## 2,4,6-Trihydroxybenzoic acid

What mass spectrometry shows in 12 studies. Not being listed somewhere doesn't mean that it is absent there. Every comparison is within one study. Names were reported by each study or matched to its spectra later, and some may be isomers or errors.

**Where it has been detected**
feces (Homo sapiens) [2 studies]
urine (Homo sapiens) [2 studies]
cecal contents (Mus musculus) [2 studies]
edible part (Allium cepa) [1 study]
blood plasma (Homo sapiens) [1 study]
feces (Mus musculus) [1 study]
cecum (Mus musculus with Escherichia coli) [1 study]
cecum (Mus musculus) [1 study]
stomach contents (Mus musculus) [1 study]
proximal small intestine contents (Mus musculus) [1 study]
mid small intestine contents (Mus musculus) [1 study]
distal small intestine contents (Mus musculus) [1 study]
colon contents (Mus musculus) [1 study]
rumen fluid (Ovis aries) [1 study]
feces (microbial community with Homo sapiens) [1 study]

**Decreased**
week 4 vs week 1 after diagnosis [stool of people with primary Clostridioides difficile infection]: 4.3× (n=36)